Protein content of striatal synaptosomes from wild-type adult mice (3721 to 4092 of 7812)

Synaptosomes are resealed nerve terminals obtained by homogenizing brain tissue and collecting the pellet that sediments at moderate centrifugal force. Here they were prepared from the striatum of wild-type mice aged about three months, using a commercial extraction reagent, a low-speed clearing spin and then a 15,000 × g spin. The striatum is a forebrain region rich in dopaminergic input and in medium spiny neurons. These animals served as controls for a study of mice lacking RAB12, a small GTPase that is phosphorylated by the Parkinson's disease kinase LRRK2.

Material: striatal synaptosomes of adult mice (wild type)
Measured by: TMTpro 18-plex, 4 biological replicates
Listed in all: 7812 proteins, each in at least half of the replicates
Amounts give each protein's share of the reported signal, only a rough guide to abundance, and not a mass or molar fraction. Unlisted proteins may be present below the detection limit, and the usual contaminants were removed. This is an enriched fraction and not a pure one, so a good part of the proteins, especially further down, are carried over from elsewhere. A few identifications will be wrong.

| rank | gene | amount (ppm) |
| --- | --- | --- |
| 3721 | Kcnn2 | 14 |
| 3722 | Edil3 | 14 |
| 3723 | Zfyve1 | 14 |
| 3724 | Tmem94 | 14 |
| 3725 | Arih1 | 14 |
| 3726 | Nck1 | 14 |
| 3727 | Eml4 | 14 |
| 3728 | Kit | 14 |
| 3729 | Shfl | 14 |
| 3730 | Apex1 | 14 |
| 3731 | Gm16286 | 14 |
| 3732 | Hid1 | 14 |
| 3733 | F8a | 14 |
| 3734 | Txlna | 14 |
| 3735 | Chchd4 | 14 |
| 3736 | Lingo2 | 14 |
| 3737 | Naa15 | 14 |
| 3738 | Uba3 | 14 |
| 3739 | Zer1 | 14 |
| 3740 | Wwp2 | 14 |
| 3741 | Abca8a | 14 |
| 3742 | Fam98b | 14 |
| 3743 | Smc3 | 14 |
| 3744 | Hcn3 | 14 |
| 3745 | Trim28 | 14 |
| 3746 | Odf2 | 14 |
| 3747 | Enpp4 | 14 |
| 3748 | Akr1b7 | 14 |
| 3749 | Uap1l1 | 14 |
| 3750 | Kcne5 | 14 |
| 3751 | Clstn3 | 14 |
| 3752 | Ilvbl | 14 |
| 3753 | Prrt1 | 14 |
| 3754 | Crbn | 14 |
| 3755 | Chn1 | 13 |
| 3756 | Chn2 | 13 |
| 3757 | Slc25a36 | 13 |
| 3758 | Prkag2 | 13 |
| 3759 | Nlrx1 | 13 |
| 3760 | Pacsin3 | 13 |
| 3761 | Phkb | 13 |
| 3762 | Rab11fip2 | 13 |
| 3763 | Triqk | 13 |
| 3764 | Mindy2 | 13 |
| 3765 | Msrb2 | 13 |
| 3766 | Rabgef1 | 13 |
| 3767 | Ankrd34a | 13 |
| 3768 | Crkl | 13 |
| 3769 | D17h6s53e | 13 |
| 3770 | Get4 | 13 |
| 3771 | Ryr3 | 13 |
| 3772 | Pex1 | 13 |
| 3773 | Itfg1 | 13 |
| 3774 | Pcsk1n | 13 |
| 3775 | Polg | 13 |
| 3776 | Pfas | 13 |
| 3777 | Helz2 | 13 |
| 3778 | Entpd1 | 13 |
| 3779 | Taco1 | 13 |
| 3780 | Camsap1 | 13 |
| 3781 | Acot6 | 13 |
| 3782 | TIAM2 | 13 |
| 3783 | Cage1 | 13 |
| 3784 | Tars2 | 13 |
| 3785 | Pum1 | 13 |
| 3786 | Naga | 13 |
| 3787 | Mrpl27 | 13 |
| 3788 | Hspa13 | 13 |
| 3789 | Kcnb1 | 13 |
| 3790 | Guf1 | 13 |
| 3791 | Ptbp2 | 13 |
| 3792 | Ajm1 | 13 |
| 3793 | Heph | 13 |
| 3794 | Trim67 | 13 |
| 3795 | Cops8 | 13 |
| 3796 | mt-Nd3 | 13 |
| 3797 | Dcc | 13 |
| 3798 | Mtmr6 | 13 |
| 3799 | Hmgcs1 | 13 |
| 3800 | Lrrk2 | 13 |
| 3801 | Mycbp2 | 13 |
| 3802 | Med14 | 13 |
| 3803 | Mia2 | 13 |
| 3804 | Cptp | 13 |
| 3805 | Tubgcp2 | 13 |
| 3806 | Hap1 | 13 |
| 3807 | Kcnj4 | 13 |
| 3808 | Mob2 | 13 |
| 3809 | Gnpat | 13 |
| 3810 | Uggt2 | 13 |
| 3811 | Mrps23 | 13 |
| 3812 | Pik3r1 | 13 |
| 3813 | Cmas | 13 |
| 3814 | Nucb2 | 13 |
| 3815 | Jcad | 13 |
| 3816 | Uhrf1bp1 | 13 |
| 3817 | Pzp | 13 |
| 3818 | Llgl2 | 13 |
| 3819 | Map3k5 | 13 |
| 3820 | Otud7b | 13 |
| 3821 | Cuta | 13 |
| 3822 | Sumo3 | 13 |
| 3823 | Cntnap5a | 13 |
| 3824 | Mettl26 | 13 |
| 3825 | Trim46 | 13 |
| 3826 | Mme | 13 |
| 3827 | Mrpl13 | 13 |
| 3828 | Ago2 | 13 |
| 3829 | Atg5 | 13 |
| 3830 | Cox15 | 13 |
| 3831 | Pik3c3 | 13 |
| 3832 | Dcun1d2 | 13 |
| 3833 | Stk10 | 13 |
| 3834 | Epha6 | 13 |
| 3835 | Rab27a | 13 |
| 3836 | mt-Co3 | 13 |
| 3837 | Dmd | 13 |
| 3838 | Dennd4c | 13 |
| 3839 | Cip2a | 13 |
| 3840 | Flii | 13 |
| 3841 | Myef2 | 13 |
| 3842 | Lzic | 13 |
| 3843 | Arl6 | 13 |
| 3844 | Mpdz | 13 |
| 3845 | Bola3 | 13 |
| 3846 | Copg1 | 13 |
| 3847 | Dpp8 | 13 |
| 3848 | Sntb1 | 13 |
| 3849 | Iars1 | 13 |
| 3850 | Mrpl47 | 13 |
| 3851 | Serac1 | 13 |
| 3852 | Poldip2 | 13 |
| 3853 | Ufl1 | 13 |
| 3854 | Limch1 | 13 |
| 3855 | Papss2 | 13 |
| 3856 | Ubash3b | 13 |
| 3857 | Cdh7 | 13 |
| 3858 | uc011xzr.2 | 13 |
| 3859 | Ahctf1 | 13 |
| 3860 | Rps15 | 13 |
| 3861 | Clec16a | 13 |
| 3862 | Nt5c2 | 13 |
| 3863 | Pip4p2 | 13 |
| 3864 | Sel1l | 13 |
| 3865 | Elp2 | 13 |
| 3866 | Adib | 13 |
| 3867 | Synj2 | 13 |
| 3868 | Nap1l5 | 13 |
| 3869 | Fn3k | 13 |
| 3870 | Srp68 | 13 |
| 3871 | Robo1 | 13 |
| 3872 | Tbk1 | 12 |
| 3873 | Ttll12 | 12 |
| 3874 | Cope | 12 |
| 3875 | Zyx | 12 |
| 3876 | Ksr1 | 12 |
| 3877 | Rsu1 | 12 |
| 3878 | Ttbk2 | 12 |
| 3879 | Sntb2 | 12 |
| 3880 | Ephb6 | 12 |
| 3881 | Bola1 | 12 |
| 3882 | Coq8a | 12 |
| 3883 | Cryl1 | 12 |
| 3884 | Gucy1a1 | 12 |
| 3885 | Crtac1 | 12 |
| 3886 | Qars | 12 |
| 3887 | Mrpl37 | 12 |
| 3888 | Dhcr7 | 12 |
| 3889 | Wdr13 | 12 |
| 3890 | Srpk1 | 12 |
| 3891 | Astn2 | 12 |
| 3892 | Trappc13 | 12 |
| 3893 | Cpeb4 | 12 |
| 3894 | Tecpr2 | 12 |
| 3895 | Gpr37 | 12 |
| 3896 | Zw10 | 12 |
| 3897 | Stk38 | 12 |
| 3898 | Phactr3 | 12 |
| 3899 | Ccp110 | 12 |
| 3900 | Clcc1 | 12 |
| 3901 | Trp53i11 | 12 |
| 3902 | Coq3 | 12 |
| 3903 | Prkag1 | 12 |
| 3904 | Tesc | 12 |
| 3905 | Golga5 | 12 |
| 3906 | Tbrg4 | 12 |
| 3907 | Pdxdc1 | 12 |
| 3908 | Ipo8 | 12 |
| 3909 | Ctsl | 12 |
| 3910 | Slc23a2 | 12 |
| 3911 | Plcb3 | 12 |
| 3912 | Myg1 | 12 |
| 3913 | Cdh12 | 12 |
| 3914 | Celf4 | 12 |
| 3915 | Mtap | 12 |
| 3916 | Dmwd | 12 |
| 3917 | Gapvd1 | 12 |
| 3918 | Dennd11 | 12 |
| 3919 | Ecpas | 12 |
| 3920 | Q9CYI0 | 12 |
| 3921 | Abhd17a | 12 |
| 3922 | Dcaf7 | 12 |
| 3923 | Drg1 | 12 |
| 3924 | Sparc | 12 |
| 3925 | Ipo4 | 12 |
| 3926 | Eloc | 12 |
| 3927 | Hars | 12 |
| 3928 | Lmnb2 | 12 |
| 3929 | Ilk | 12 |
| 3930 | Usp31 | 12 |
| 3931 | Adgrg1 | 12 |
| 3932 | Fdx1 | 12 |
| 3933 | Vps33b | 12 |
| 3934 | Stambp | 12 |
| 3935 | Bub3 | 12 |
| 3936 | Efnb1 | 12 |
| 3937 | Hnrnpul2 | 12 |
| 3938 | Abl2 | 12 |
| 3939 | Scaf1 | 12 |
| 3940 | Rab34 | 12 |
| 3941 | Kif13b | 12 |
| 3942 | Acan | 12 |
| 3943 | Aup1 | 12 |
| 3944 | Adora1 | 12 |
| 3945 | Map4k3 | 12 |
| 3946 | Gpcpd1 | 12 |
| 3947 | Gm49510 | 12 |
| 3948 | Cacng4 | 12 |
| 3949 | Clcn3 | 12 |
| 3950 | Trank1 | 12 |
| 3951 | Ube4b | 12 |
| 3952 | Ube2f | 12 |
| 3953 | Meak7 | 12 |
| 3954 | Ccm2 | 12 |
| 3955 | Tbcc | 12 |
| 3956 | Micall1 | 12 |
| 3957 | Psap | 12 |
| 3958 | Uba2 | 12 |
| 3959 | Znf207 | 12 |
| 3960 | Tnfrsf21 | 12 |
| 3961 | Spats2l | 12 |
| 3962 | Emc2 | 12 |
| 3963 | Mrpl40 | 12 |
| 3964 | Surf4 | 12 |
| 3965 | Cnst | 12 |
| 3966 | Eif3k | 12 |
| 3967 | Ptpn1 | 12 |
| 3968 | Stim2 | 12 |
| 3969 | Cnpy3 | 12 |
| 3970 | Tub | 12 |
| 3971 | Pcdh7 | 12 |
| 3972 | Apba2 | 12 |
| 3973 | Rbp1 | 12 |
| 3974 | Pex19 | 12 |
| 3975 | Xpr1 | 12 |
| 3976 | Aig1 | 12 |
| 3977 | Mix23 | 12 |
| 3978 | Use1 | 12 |
| 3979 | Lamtor2 | 12 |
| 3980 | Brinp2 | 12 |
| 3981 | Rpl37a | 12 |
| 3982 | Mtmr7 | 12 |
| 3983 | Mrps5 | 12 |
| 3984 | Ppp4r4 | 12 |
| 3985 | Pdlim5 | 12 |
| 3986 | Nt5c3a | 12 |
| 3987 | H1-0 | 12 |
| 3988 | Ntrk1 | 12 |
| 3989 | Rasa2 | 12 |
| 3990 | Bcl2l1 | 12 |
| 3991 | Tbc1d9b | 12 |
| 3992 | Fkbp15 | 12 |
| 3993 | Trip12 | 12 |
| 3994 | Cep55 | 12 |
| 3995 | St8sia3 | 12 |
| 3996 | Gmds | 12 |
| 3997 | Fgfr1op2 | 12 |
| 3998 | Rasgef1a | 12 |
| 3999 | Eif2s3x | 12 |
| 4000 | Lrp5 | 12 |
| 4001 | Ptprn | 12 |
| 4002 | Vps37b | 12 |
| 4003 | Elp3 | 12 |
| 4004 | Lyst | 12 |
| 4005 | Sdf2 | 12 |
| 4006 | Dock7 | 12 |
| 4007 | Sardh | 12 |
| 4008 | Slc25a24 | 12 |
| 4009 | Mrpl2 | 12 |
| 4010 | Sec23ip | 12 |
| 4011 | Crabp1 | 12 |
| 4012 | Pi4k2a | 12 |
| 4013 | Psip1 | 12 |
| 4014 | Plin4 | 12 |
| 4015 | Cldnd1 | 12 |
| 4016 | Q8BN57 | 12 |
| 4017 | Grid1 | 12 |
| 4018 | Arpc1b | 12 |
| 4019 | Shisa9 | 12 |
| 4020 | Yif1b | 12 |
| 4021 | Golm2 | 12 |
| 4022 | Usp46 | 12 |
| 4023 | Sf3b3 | 12 |
| 4024 | Nrd1 | 12 |
| 4025 | Arvcf | 12 |
| 4026 | Sfi1 | 12 |
| 4027 | Fbxo38 | 12 |
| 4028 | Srp54 | 12 |
| 4029 | Wdr11 | 12 |
| 4030 | Tmem47 | 12 |
| 4031 | Tapt1 | 12 |
| 4032 | Mtif2 | 12 |
| 4033 | Alg5 | 12 |
| 4034 | Aspscr1 | 12 |
| 4035 | Ndufaf3 | 12 |
| 4036 | Sqor | 12 |
| 4037 | Nav1 | 11 |
| 4038 | Uvrag | 11 |
| 4039 | Lrrfip2 | 11 |
| 4040 | Isca2 | 11 |
| 4041 | Cbx3 | 11 |
| 4042 | Aldh3a1 | 11 |
| 4043 | Mrps17 | 11 |
| 4044 | Crot | 11 |
| 4045 | Fen1 | 11 |
| 4046 | Gpr162 | 11 |
| 4047 | Mrpl39 | 11 |
| 4048 | Rnf7 | 11 |
| 4049 | Rasgrp1 | 11 |
| 4050 | Rbm10 | 11 |
| 4051 | Snrpa | 11 |
| 4052 | Cog4 | 11 |
| 4053 | Elfn1 | 11 |
| 4054 | Fancm | 11 |
| 4055 | Sorl1 | 11 |
| 4056 | B3gat3 | 11 |
| 4057 | Cers6 | 11 |
| 4058 | Acbd5 | 11 |
| 4059 | Trappc11 | 11 |
| 4060 | Dhx30 | 11 |
| 4061 | Lmbrd1 | 11 |
| 4062 | Chmp7 | 11 |
| 4063 | Ccdc124 | 11 |
| 4064 | Vps13d | 11 |
| 4065 | Gtf2i | 11 |
| 4066 | Nsdhl | 11 |
| 4067 | Mrpl38 | 11 |
| 4068 | Ndufaf6 | 11 |
| 4069 | Gadd45gip1 | 11 |
| 4070 | F13a1 | 11 |
| 4071 | Ca4 | 11 |
| 4072 | Pdpn | 11 |
| 4073 | Golga3 | 11 |
| 4074 | Padi1 | 11 |
| 4075 | Arsa | 11 |
| 4076 | Islr2 | 11 |
| 4077 | Gimap8 | 11 |
| 4078 | Sdhaf2 | 11 |
| 4079 | Wdr41 | 11 |
| 4080 | Mgrn1 | 11 |
| 4081 | Rars2 | 11 |
| 4082 | Cetn2 | 11 |
| 4083 | Lnpep | 11 |
| 4084 | Sema4f | 11 |
| 4085 | Ccdc102a | 11 |
| 4086 | Stx5 | 11 |
| 4087 | Tmt1a | 11 |
| 4088 | Herc1 | 11 |
| 4089 | Eif2b1 | 11 |
| 4090 | Gfer | 11 |
| 4091 | Mief1 | 11 |
| 4092 | Cyp2s1 | 11 |